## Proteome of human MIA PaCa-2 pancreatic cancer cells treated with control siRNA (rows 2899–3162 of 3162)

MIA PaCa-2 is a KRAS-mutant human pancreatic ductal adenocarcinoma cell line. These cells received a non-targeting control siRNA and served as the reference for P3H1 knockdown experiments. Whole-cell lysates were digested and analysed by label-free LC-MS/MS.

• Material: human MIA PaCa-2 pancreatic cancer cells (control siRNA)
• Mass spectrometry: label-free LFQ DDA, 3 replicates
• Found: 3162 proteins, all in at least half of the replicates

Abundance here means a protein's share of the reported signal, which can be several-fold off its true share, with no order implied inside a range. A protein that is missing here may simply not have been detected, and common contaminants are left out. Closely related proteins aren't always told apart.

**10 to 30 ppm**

• CDKN2AIP
• COMMD2
• CRELD2
• GPATCH8
• HECTD1
• INTS3
• LRRC8D
• LRRC8E
• PRKAR2B
• RANBP6
• SIRT6
• SLC39A10
• TIMM17B
• ZC3HC1

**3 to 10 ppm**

• ABCC1
• ACBD5
• ACP2
• ACY1
• AFAP1
• AKAP1
• AKT2
• ALDH5A1
• ALG1
• AMOTL2
• ANKRD28
• ARRB2
• AS3MT
• ASCC3
• ASL
• ATG7
• AURKA
• BABAM2
• BCAP29
• BIRC6
• CAMK1/CAMK1D
• CASP4
• CC2D1A
• CCDC12
• CDC123
• CDC16
• CDC27
• CDK12
• CDK5
• CDK9
• CEP55
• CHUK
• CIT
• CLCN7
• CLN6
• CNOT11
• COIL
• COMMD4
• COPG2
• COQ6
• CSK
• CTH
• CWC22
• CYP27C1
• DAGLB
• DCAKD
• DDI2
• DDX51
• DHTKD1
• DHX33
• DHX8
• DNAJB4
• DNMBP
• DPYD
• DPYSL5
• DSP
• EDC3
• EHBP1
• EIF2AK4
• EIF2D
• EIPR1
• EOGT
• EXOC2
• EXOC4
• EXOC5
• EXOC7
• FAM114A1
• FAM83G
• FDXR
• FECH
• FLVCR1
• FN1
• FNBP4
• FNDC3A
• FYTTD1
• GAK
• GALE
• GCFC2
• GEMIN2
• GFM2
• GLYR1
• GOLGA4
• GOLGB1
• GOPC
• GOSR1
• GPAT4
• GPSM1
• GTF2H1
• GUK1
• HDGFL2
• HIF1AN
• HSF1
• INTS11
• IQGAP3
• ISG15
• KCMF1
• KDM3B
• KIF1B/KIF1A
• KIF20A
• LAMTOR1
• LARP7
• LDLR
• LPP
• LRRC41
• LTV1
• MAGED1
• MAN2A1
• MAP4K5
• MAPK14
• MARS2
• MBNL2
• MCU
• MED24
• METTL3
• MMUT
• MNAT1
• MORC3
• MOSPD2
• MRPL30
• MRPL50
• MRPS10
• MRS2
• MSH3
• MTMR6
• NAA20
• NACC1
• NDE1
• NDUFC2
• NECTIN2
• NEDD4L
• NEPRO
• NFAT5
• NFIC
• NOP10
• NOPCHAP1
• NT5C3B
• NUDT1
• OCIAD2
• OSBPL11
• OSBPL9
• PDPR
• PDXDC1
• PI4KB
• PIK3R4
• PLCG1
• PLPP2
• POLR2G
• POLR3C
• PREPL
• PUM2
• QRICH1
• RABGEF1
• RABL3
• RABL6
• RAF1/BRAF
• RANBP10
• RANBP9
• RARS2
• RBFOX2/RBFOX1
• RBM12B
• RBM42
• RBM45
• RBM7
• RDH14
• REEP4
• RELCH
• REPIN1
• RFC1
• RHOT2
• RMND1
• RNF7
• RPP38
• RPUSD2
• RRAS
• RRP8
• RSF1
• SAAL1
• SARS2
• SCAF11
• SERINC1
• SGPL1
• SIN3A
• SLC12A4
• SLC25A12
• SLC25A33/SLC25A36
• SLC27A4
• SLC35F6
• SLC39A6
• SLC5A3
• SMARCA4
• SMG8
• SMYD3
• SNAPIN
• SNUPN
• SPATS2
• SPECC1L
• SPG21
• SPRYD4
• SPTLC2
• SRFBP1
• STAM2
• STK38
• STX12
• STX18
• STX5
• TACC1
• TACC3
• TAGLN
• TAPBP
• THYN1
• TMEM106B
• TMEM209
• TMEM41A
• TOX4/TOX3
• TRAPPC8
• TRIM26
• TRRAP
• TSEN34
• TSG101
• TTI1
• TUT7/TUT4
• UBAC2
• UBE2T
• UBR5
• UBXN6
• UFSP2
• UPF2
• USP13
• USP28
• USP3
• USP36
• USP47
• VAV2
• WAC
• WASL
• WDR13
• XPO6
• YIPF4
• YPEL5
• YTHDF1
• ZC3H4
• ZFP36L1
• ZMYM3
• ZMYM4
• ZMYND8
• ZNF148
• ZNF280C
• ZNF330
• ZNF787

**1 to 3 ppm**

• RETSAT